Title: MEK inhibitor PD-0325901 versus DMSO in human OVSAHO high-grade serous ovarian cancer cells [1-187 of 375]

PD-0325901 is a selective inhibitor of MEK1/2, the kinases that activate ERK in the RAS–RAF–MEK–ERK growth-signalling pathway. OVSAHO high-grade serous ovarian cancer cells were treated for 72 hours with PD-0325901 at the concentration that halves growth, or with the solvent DMSO. Whole-cell proteomes were compared by label-free data-independent mass spectrometry.

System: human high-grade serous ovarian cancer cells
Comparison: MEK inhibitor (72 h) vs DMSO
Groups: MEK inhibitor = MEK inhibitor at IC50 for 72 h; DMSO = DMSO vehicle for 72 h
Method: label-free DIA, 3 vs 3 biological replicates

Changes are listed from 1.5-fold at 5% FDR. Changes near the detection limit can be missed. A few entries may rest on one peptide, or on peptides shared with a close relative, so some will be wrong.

Of 5092 proteins tested, 158 were higher and 217 lower in “MEK inhibitor” than in “DMSO”.

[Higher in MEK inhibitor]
FLAD1 (FAD synthase) [Q8NFF5]: 10×, q=0.01; CDC27 (Cell division cycle protein 27 homolog) [P30260]: 7.8×, q=0.02; MTM1 (Myotubularin) [Q13496]: 7.8×, q=0.02; VPS35L (VPS35 endosomal protein-sorting factor-like) [Q7Z3J2]: 7.5×, q=0.03; ANO10 (Anoctamin-10) [Q9NW15]: 7×, q=0.03; STK39 (STE20/SPS1-related proline-alanine-rich protein kinase) [Q9UEW8]: 5×, q=0.03; STON2 (Stonin-2) [Q8WXE9]: 4.8×, q=0.02; RAB5IF (GEL complex subunit OPTI) [Q9BUV8]: 4.7×, q=0.01; TYSND1 (Peroxisomal leader peptide-processing protease) [Q2T9J0]: 4.1×, q=0.03; RNF181 (E3 ubiquitin-protein ligase RNF181) [Q9P0P0]: 4×, q=0.04; EFNB1 (Ephrin-B1) [P98172]: 3.6×, q=0.03; CRYAB (Alpha-crystallin B chain) [P02511]: 3.6×, q=0.02; MMP24OS (Protein MMP24OS) [A0A0U1RRL7]: 3.5×, q=0.003; SIPA1 (Signal-induced proliferation-associated protein 1) [Q96FS4]: 3.2×, q=0.02; KDM5B (Lysine-specific demethylase 5B) [Q9UGL1]: 3.1×, q=0.02; FN3KRP (Ketosamine-3-kinase) [Q9HA64]: 3.1×, q=0.03; RBBP6 (E3 ubiquitin-protein ligase RBBP6) [Q7Z6E9]: 3.1×, q=0.01; SUSD2 (Sushi domain-containing protein 2) [Q9UGT4]: 3.1×, q=0.03; CES2 (Cocaine esterase) [O00748]: 3×, q=0.01; SDF2 (Stromal cell-derived factor 2) [Q99470]: 2.8×, q=0.03; SDC4 (Syndecan-4) [P31431]: 2.7×, q=0.05; TIMM10 (Mitochondrial import inner membrane translocase subunit Tim10) [P62072]: 2.6×, q=0.01; CPSF4 (Cleavage and polyadenylation specificity factor subunit 4) [O95639]: 2.6×, q=0.02; FOLR1 (Folate receptor alpha) [P15328]: 2.6×, q=0.004; C1orf198 (Uncharacterized protein C1orf198) [Q9H425]: 2.5×, q=0.01; FAM241B (Protein FAM241B) [Q96D05]: 2.4×, q=0.03; MME (Neprilysin) [P08473]: 2.3×, q=0.02; EIF5A2 (Eukaryotic translation initiation factor 5A-2) [Q9GZV4]: 2.3×, q=0.02; TCEAL3 (Transcription elongation factor A protein-like 3) [Q969E4]: 2.3×, q=0.02.
CHML (Rab proteins geranylgeranyltransferase component A 2) [P26374]: 2.3×, q=0.03; APOL2 (Apolipoprotein L2) [Q9BQE5]: 2.3×, q=0.02; AAMDC (Mth938 domain-containing protein) [Q9H7C9]: 2.2×, q=0.01; MSRB2 (Methionine-R-sulfoxide reductase B2, mitochondrial) [Q9Y3D2]: 2.2×, q=0.02; SUMF1 (Formylglycine-generating enzyme) [Q8NBK3]: 2.2×, q=0.01; PKIG (cAMP-dependent protein kinase inhibitor gamma) [Q9Y2B9]: 2.2×, q=0.01; TPM1 (Tropomyosin alpha-1 chain) [P09493]: 2.1×, q=0.02; FABP3 (Fatty acid-binding protein, heart) [P05413]: 2.1×, q=0.01; CALD1 (Caldesmon) [Q05682]: 2.1×, q=0.003; EEF1A2 (Elongation factor 1-alpha 2) [Q05639]: 2.1×, q=0.02; NEXN (Nexilin) [Q0ZGT2]: 2.1×, q=0.04; CAVIN2 (Caveolae-associated protein 2) [O95810]: 2.1×, q=0.02; CFAP100 (Cilia- and flagella-associated protein 100) [Q494V2]: 2×, q=0.05; NIPSNAP3A (Protein NipSnap homolog 3A) [Q9UFN0]: 2×, q=0.02; GSTM1 (Glutathione S-transferase Mu 1) [P09488]: 2×, q=0.01; FECH (Ferrochelatase, mitochondrial) [P22830]: 2×, q=0.02; GSN (Gelsolin) [P06396]: 2×, q=0.009; TRIP11 (Thyroid receptor-interacting protein 11) [Q15643]: 2×, q=0.05; DAP (Death-associated protein 1) [P51397]: 2×, q=0.03; BDH2 (Dehydrogenase/reductase SDR family member 6) [Q9BUT1]: 2×, q=0.03; CEND1 (Cell cycle exit and neuronal differentiation protein 1) [Q8N111]: 2×, q=0.009; DNAJB2 (DnaJ homolog subfamily B member 2) [P25686]: 2×, q=0.04; AGFG2 (Arf-GAP domain and FG repeat-containing protein 2) [O95081]: 2×, q=0.02; MAN2B1 (Lysosomal alpha-mannosidase) [O00754]: 2×, q=0.03; NUCB1 (Nucleobindin-1) [Q02818]: 1.9×, q=0.01; CDK6 (Cyclin-dependent kinase 6) [Q00534]: 1.9×, q=0.03; ANKRD20A8P (Ankyrin repeat domain-containing protein 20B) [Q5CZ79]: 1.9×, q=0.04; SERPINF1 (Pigment epithelium-derived factor) [P36955]: 1.9×, q=0.02; GAA (Lysosomal alpha-glucosidase) [P10253]: 1.9×, q=0.004.
MXRA7 (Matrix-remodeling-associated protein 7) [P84157]: 1.9×, q=0.02; B2M (Beta-2-microglobulin) [P61769]: 1.9×, q=0.01; SDSL (Serine dehydratase-like) [Q96GA7]: 1.9×, q=0.04; CCDC50 (Coiled-coil domain-containing protein 50) [Q8IVM0]: 1.9×, q=0.01; ABAT (4-aminobutyrate aminotransferase, mitochondrial) [P80404]: 1.9×, q=0.02.

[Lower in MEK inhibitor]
NCOA5 (Nuclear receptor coactivator 5) [Q9HCD5]: 17×, q=7e-05; PAPOLA (Poly(A) polymerase alpha) [P51003]: 12×, q=7e-05; FANCI (Fanconi anemia group I protein) [Q9NVI1]: 6.9×, q=0.04; INCENP (Inner centromere protein) [Q9NQS7]: 5.3×, q=0.01; FBN2 (Fibrillin-2) [P35556]: 4.6×, q=0.02; CASC3 (Protein CASC3) [O15234]: 4.4×, q=0.05; MRPL40 (Large ribosomal subunit protein mL40) [Q9NQ50]: 3.9×, q=0.007; GBP1 (Guanylate-binding protein 1) [P32455]: 3.9×, q=0.0003; MBD3 (Methyl-CpG-binding domain protein 3) [O95983]: 3.6×, q=0.03; MYH14 (Myosin-14) [Q7Z406]: 3.5×, q=0.003; CHD8 (Chromodomain-helicase-DNA-binding protein 8) [Q9HCK8]: 3.3×, q=0.03; TNC (Tenascin) [P24821]: 3.3×, q=0.02; CDCA8 (Borealin) [Q53HL2]: 3.1×, q=0.02; CNOT4 (CCR4-NOT transcription complex subunit 4) [O95628]: 3×, q=0.03; BCL10 (B-cell lymphoma/leukemia 10) [O95999]: 3×, q=0.01; ARHGEF2 (Rho guanine nucleotide exchange factor 2) [Q92974]: 2.8×, q=0.007.
KIF11 (Kinesin-like protein KIF11) [P52732]: 2.7×, q=0.02; WDR17 (WD repeat-containing protein 17) [Q8IZU2]: 2.6×, q=0.02; MKI67 (Proliferation marker protein Ki-67) [P46013]: 2.5×, q=0.01; PCK1 (Phosphoenolpyruvate carboxykinase, cytosolic [GTP]) [P35558]: 2.5×, q=0.02; PCDH7 (Protocadherin-7) [O60245]: 2.5×, q=0.03; TOP2A (DNA topoisomerase 2-alpha) [P11388]: 2.5×, q=0.01; ERI1 (3'-5' exoribonuclease 1) [Q8IV48]: 2.5×, q=0.02; STK10 (Serine/threonine-protein kinase 10) [O94804]: 2.4×, q=0.05; YRDC (Threonylcarbamoyl-AMP synthase) [Q86U90]: 2.4×, q=0.009; CPD (Carboxypeptidase D) [O75976]: 2.4×, q=0.01; VPS39 (Vam6/Vps39-like protein) [Q96JC1]: 2.4×, q=0.04; DDX21 (Nucleolar RNA helicase 2) [Q9NR30]: 2.4×, q=0.009; CEBPB (CCAAT/enhancer-binding protein beta) [P17676]: 2.3×, q=0.005; SUPT7L (STAGA complex 65 subunit gamma) [O94864]: 2.3×, q=0.04; DDX18 (ATP-dependent RNA helicase DDX18) [Q9NVP1]: 2.3×, q=0.02; CELF1 (CUGBP Elav-like family member 1) [Q92879]: 2.3×, q=0.02.
LIPA (Lysosomal acid lipase/cholesteryl ester hydrolase) [P38571]: 2.2×, q=0.05; MTG2 (Mitochondrial ribosome-associated GTPase 2) [Q9H4K7]: 2.2×, q=0.02; VRK1 (Serine/threonine-protein kinase VRK1) [Q99986]: 2.2×, q=0.02; METTL15 (12S rRNA N(4)-cytidine methyltransferase METTL15) [A6NJ78]: 2.2×, q=0.04; PBK (Lymphokine-activated killer T-cell-originated protein kinase) [Q96KB5]: 2.2×, q=0.01; STK26 (Serine/threonine-protein kinase 26) [Q9P289]: 2.2×, q=0.01; HK2 (Hexokinase-2) [P52789]: 2.2×, q=0.009; UBE2C (Ubiquitin-conjugating enzyme E2 C) [O00762]: 2.2×, q=0.02; ZNF217 (Zinc finger protein 217) [O75362]: 2.1×, q=0.04; KPNA2 (Importin subunit alpha-1) [P52292]: 2.1×, q=0.005; MCM2 (DNA replication licensing factor MCM2) [P49736]: 2×, q=0.02; HAT1 (Histone acetyltransferase type B catalytic subunit) [O14929]: 2×, q=0.007; EPHA2 (Ephrin type-A receptor 2) [P29317]: 2×, q=0.04; TIMM50 (Mitochondrial import inner membrane translocase subunit TIM50) [Q3ZCQ8]: 2×, q=0.04; RAPGEF3 (Rap guanine nucleotide exchange factor 3) [O95398]: 2×, q=0.03; TAOK1 (Serine/threonine-protein kinase TAO1) [Q7L7X3]: 2×, q=0.03.
CHD4 (Chromodomain-helicase-DNA-binding protein 4) [Q14839]: 2×, q=0.009; LAMB1 (Laminin subunit beta-1) [P07942]: 1.9×, q=0.04; TFRC (Transferrin receptor protein 1) [P02786]: 1.9×, q=0.01; ZWILCH (Protein zwilch homolog) [Q9H900]: 1.9×, q=0.05; PDSS1 (All trans-polyprenyl-diphosphate synthase PDSS1) [Q5T2R2]: 1.9×, q=0.03; TMEM30A (Cell cycle control protein 50A) [Q9NV96]: 1.9×, q=0.04; DDX47 (Probable ATP-dependent RNA helicase DDX47) [Q9H0S4]: 1.9×, q=0.03; NCAPH (Condensin complex subunit 2) [Q15003]: 1.9×, q=0.02; GCSH (Glycine cleavage system H protein, mitochondrial) [P23434]: 1.9×, q=0.02; SRPK1 (SRSF protein kinase 1) [Q96SB4]: 1.9×, q=0.02; NUF2 (Kinetochore protein Nuf2) [Q9BZD4]: 1.9×, q=0.02; ACSL4 (Long-chain-fatty-acid--CoA ligase 4) [O60488]: 1.8×, q=0.01; SPC24 (Kinetochore protein Spc24) [Q8NBT2]: 1.8×, q=0.03; TPX2 (Targeting protein for Xklp2) [Q9ULW0]: 1.8×, q=0.02; BUD31 (Protein BUD31 homolog) [P41223]: 1.8×, q=0.01.

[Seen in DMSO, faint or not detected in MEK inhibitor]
UXT (Protein UXT) [Q9UBK9]: 3/3 replicates; POLR1G (DNA-directed RNA polymerase I subunit RPA34) [O15446]: 3/3 replicates; CDK2AP1 (Cyclin-dependent kinase 2-associated protein 1) [O14519]: 3/3 replicates; ANOS1 (Anosmin-1) [P23352]: 3/3 replicates; GINS4 (DNA replication complex GINS protein SLD5) [Q9BRT9]: 3/3 replicates; PLK1 (Serine/threonine-protein kinase PLK1) [P53350]: 3/3 replicates; PHF23 (PHD finger protein 23) [Q9BUL5]: 3/3 replicates; ALKBH2 (DNA oxidative demethylase ALKBH2) [Q6NS38]: 3/3 replicates; BMP2K (BMP-2-inducible protein kinase) [Q9NSY1]: 3/3 replicates; PRPF18 (Pre-mRNA-splicing factor 18) [Q99633]: 3/3 replicates; TMEM100 (Transmembrane protein 100) [Q9NV29]: 3/3 replicates; LDLR (Low-density lipoprotein receptor) [P01130]: 3/3 replicates; UTP23 (rRNA-processing protein UTP23 homolog) [Q9BRU9]: 3/3 replicates; SLC30A7 (Zinc transporter 7) [Q8NEW0]: 3/3 replicates; CENPS (Centromere protein S) [Q8N2Z9]: 3/3 replicates; PNKD (Probable thioesterase PNKD) [Q8N490]: 3/3 replicates; PSRC1 (Proline/serine-rich coiled-coil protein 1) [Q6PGN9]: 3/3 replicates; ECD (Protein ecdysoneless homolog) [O95905]: 3/3 replicates; ZNF384 (Zinc finger protein 384) [Q8TF68]: 3/3 replicates; STBD1 (Starch-binding domain-containing protein 1) [O95210]: 3/3 replicates; DDIT3 (DNA damage-inducible transcript 3 protein) [P35638]: 3/3 replicates; SYNRG (Synergin gamma) [Q9UMZ2]: 3/3 replicates; SLCO4A1 (Solute carrier organic anion transporter family member 4A1) [Q96BD0]: 3/3 replicates; OSBPL8 (Oxysterol-binding protein-related protein 8) [Q9BZF1]: 3/3 replicates; RFT1 (Man(5)GlcNAc(2)-PP-dolichol translocation protein RFT1) [Q96AA3]: 3/3 replicates; CCDC97 (Coiled-coil domain-containing protein 97) [Q96F63]: 3/3 replicates; TIMELESS (Protein timeless homolog) [Q9UNS1]: 3/3 replicates; HEATR5B (HEAT repeat-containing protein 5B) [Q9P2D3]: 3/3 replicates; RBPJ (Recombining binding protein suppressor of hairless) [Q06330]: 3/3 replicates.
TMEM132C (Transmembrane protein 132C) [Q8N3T6]: 3/3 replicates; CENPX (Centromere protein X) [A8MT69]: 3/3 replicates; KLHDC4 (Kelch domain-containing protein 4) [Q8TBB5]: 3/3 replicates; THSD4 (Thrombospondin type-1 domain-containing protein 4) [Q6ZMP0]: 3/3 replicates; SNIP1 (Smad nuclear-interacting protein 1) [Q8TAD8]: 3/3 replicates; ZMYND11 (Zinc finger MYND domain-containing protein 11) [Q15326]: 3/3 replicates; UHRF1 (E3 ubiquitin-protein ligase UHRF1) [Q96T88]: 3/3 replicates; TWNK (Twinkle mtDNA helicase) [Q96RR1]: 3/3 replicates; CCN2 (CCN family member 2) [P29279]: 3/3 replicates; DIMT1 (Dimethyladenosine transferase) [Q9UNQ2]: 3/3 replicates; EP400 (E1A-binding protein p400) [Q96L91]: 3/3 replicates; FMNL3 (Formin-like protein 3) [Q8IVF7]: 3/3 replicates; BIRC5 (Baculoviral IAP repeat-containing protein 5) [O15392]: 3/3 replicates; C1orf50 (Uncharacterized protein C1orf50) [Q9BV19]: 3/3 replicates; MED22 (Mediator of RNA polymerase II transcription subunit 22) [Q15528]: 3/3 replicates; PAM (Peptidyl-glycine alpha-amidating monooxygenase) [P19021]: 3/3 replicates; KMT2B (Histone-lysine N-methyltransferase 2B) [Q9UMN6]: 3/3 replicates; WDHD1 (WD repeat and HMG-box DNA-binding protein 1) [O75717]: 3/3 replicates; PTPRJ (Receptor-type tyrosine-protein phosphatase eta) [Q12913]: 3/3 replicates; DDX59 (Probable ATP-dependent RNA helicase DDX59) [Q5T1V6]: 3/3 replicates; NSD2 (Histone-lysine N-methyltransferase NSD2) [O96028]: 3/3 replicates; MGAT5 (Alpha-1,6-mannosylglycoprotein 6-beta-N-acetylglucosaminyltransferase A) [Q09328]: 3/3 replicates; ORC6 (Origin recognition complex subunit 6) [Q9Y5N6]: 3/3 replicates; MED25 (Mediator of RNA polymerase II transcription subunit 25) [Q71SY5]: 3/3 replicates; DNAAF2 (Protein kintoun) [Q9NVR5]: 3/3 replicates; MGA (MAX gene-associated protein) [Q8IWI9]: 3/3 replicates; KIF20B (Kinesin-like protein KIF20B) [Q96Q89]: 3/3 replicates; MAD2L2 (Mitotic spindle assembly checkpoint protein MAD2B) [Q9UI95]: 3/3 replicates; USP1 (Ubiquitin carboxyl-terminal hydrolase 1) [O94782]: 3/3 replicates.
PRORP (Mitochondrial ribonuclease P catalytic subunit) [O15091]: 3/3 replicates; PUS7L (Pseudouridylate synthase PUS7L) [Q9H0K6]: 3/3 replicates; FOXJ3 (Forkhead box protein J3) [Q9UPW0]: 3/3 replicates.

Mitotic and proliferation proteins drop, including Ki-67, TOP2A, KIF11, INCENP and borealin, and PLK1 was not detected in treated cells. CEBPB, an ERK-responsive transcription factor, and the LDL receptor also fall. The modest rise of HLA-B and the immunoproteasome subunit PSMB10 fits the known increase in antigen-presentation machinery when MEK is inhibited; the vehicle controls came from two separate experimental runs.